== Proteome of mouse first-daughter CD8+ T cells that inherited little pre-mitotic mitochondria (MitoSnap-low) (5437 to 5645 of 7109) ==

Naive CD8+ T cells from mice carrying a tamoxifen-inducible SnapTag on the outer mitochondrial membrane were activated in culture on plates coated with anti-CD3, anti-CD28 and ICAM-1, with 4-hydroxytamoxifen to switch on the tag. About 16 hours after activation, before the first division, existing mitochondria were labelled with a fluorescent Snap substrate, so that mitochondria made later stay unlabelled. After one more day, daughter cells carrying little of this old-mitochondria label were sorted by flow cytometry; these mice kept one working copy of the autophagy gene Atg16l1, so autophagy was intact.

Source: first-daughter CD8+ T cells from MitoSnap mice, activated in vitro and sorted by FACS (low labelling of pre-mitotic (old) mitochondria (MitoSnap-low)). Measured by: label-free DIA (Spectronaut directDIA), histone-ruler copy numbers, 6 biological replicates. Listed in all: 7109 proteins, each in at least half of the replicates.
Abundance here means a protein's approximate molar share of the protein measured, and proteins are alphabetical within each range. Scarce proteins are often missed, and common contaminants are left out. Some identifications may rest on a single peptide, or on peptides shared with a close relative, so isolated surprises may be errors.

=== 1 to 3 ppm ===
Abcc4
Abhd17a
Acot11
Agap3
Akr1b7
Akr1b8
Aldh6a1
Alg10b
Alg11
Alkbh6
Arhgap11a
Arid4b
Atg16l1
Atp2b4
Atr
B4gat1
Bard1
Bckdk
Bfar
Birc2
Blnk
Bltp3b
Bola3
Brca1
Brd1
C2cd5
Cadm1
Cars2
Ccdc127
Cd37
Cd96
Cep250
Cep41
Cers5
Chmp6
Clcn3
Cmah
Cnnm3
Cox11
Crlf2
Crtc3
Ctsl
Dipk2a
Dus4l
Egr2
Ehbp1l1
Erf
Ezh1
Fahd2a
Fam185a
Fam20b
Fam78a
Fars2
Fbxl6
Fbxo5
Fchsd2
Fem1b
Flcn
Fndc3a
Fosl1
Foxp4
Fuca2
Gabarapl1
Galnt10
Galnt3
Gata3
Gatb
Gcc1
Gen1
Gpat4
Gpr143
Gpr68
Gprin3
Gsdma
Gtpbp10
Hal
Hdac6
Hgsnat
Hmg20b
Hook2
Hspb1
Ilrun
Ing1
Ing4
Ino80b
Ints15
Itfg2
Itga4
Jade3
Jakmip1
Kdm4c
Kif1b
Klhl9
Kmt2a
Kmt2b
Kyat1
L3mbtl3
Lin37
Lin9
Malsu1
Maoa
Map3k5
Map3k8
Mark3
Mcm8
Med12
Med26
Mettl17
Mettl9
Mfn2
Mib2
Msh3
Msl1
Mterf4
Mtrr
Mus81
Mutyh
Mysm1
Nars2
Nck2
Nek8
Nhlrc1
Nr4a2
Ogn
Ormdl1
Osbpl2
P2rx4
P4ha2
Pcgf5
Pcyox1l
Pde2a
Pdlim7
Pdpr
Pdss2
Peak1
Pex13
Pip4p1
Pitpnm1
Pla2g15
Pnkd
Pnpla6
Pou2f1
Ppm1d
Prkdc
Psrc1
Ptdss1
Q91WD4 – UPF0415 protein C7orf25 homolog
Ralb
Ralbp1
Rbm15b
Rbm46
Rcbtb1
Relch
Rgs19
Ripk2
Rnf115
Rnf123
Rnf220
Rnf5
Rnpc3
Rrm2b
Saysd1
Sc5d
Scin
Serpine1
Sesn3
Setd2
Sidt2
Slc1a4
Slc25a30
Slc35b1
Slmap
Smpdl3b
Sntb2
Sp3
Spart
Spp2
Ssbp3
Stk11
Swap70
Tacc1
Tbxa2r
Tdg
Tmem147
Tmem168
Tmem201
Tmem50b
Tmub1
Tprn
Trappc10
Trnau1ap
Trpa1
Tti1
Tuba8
Tvp23b
Twsg1
Txnl4b
Ube3d
Unk
Urm1
Usb1
Vwa8
Wdfy1
Wdtc1
Xpa
Zbtb33
Zer1
Zhx2
Znrf2